## Mus musculus Nup210l Nuclear pore membrane glycoprotein 210-like

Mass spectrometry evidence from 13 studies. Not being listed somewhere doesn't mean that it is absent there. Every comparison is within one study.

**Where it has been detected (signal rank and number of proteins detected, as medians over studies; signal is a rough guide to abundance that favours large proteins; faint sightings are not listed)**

- sperm: #560 of 4200 (3 studies, 320 to 1000)
- cortical GFP-negative cells: #590 of 4700 (1 study)
- round spermatids: #1100 of 6100 (2 studies, 970 to 1300)
- testis: #1700 of 5500 (6 studies, 360 to 4800)

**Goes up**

- zygotene vs leptotene spermatocytes [sorted male germ cells from mouse testis]: 13× (n=3)
- early diplotene vs late pachytene spermatocytes [sorted male germ cells from mouse testis]: 1.9× (n=3)

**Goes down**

- Mov10l1 conditional knockout vs littermate control [testes of adult mice]: 2.6× (n=5)
- NHWD870 (4 mg/kg, 3 weeks) vs untreated [testis of six-week-old male C57 mice]: 1.5× (n=3)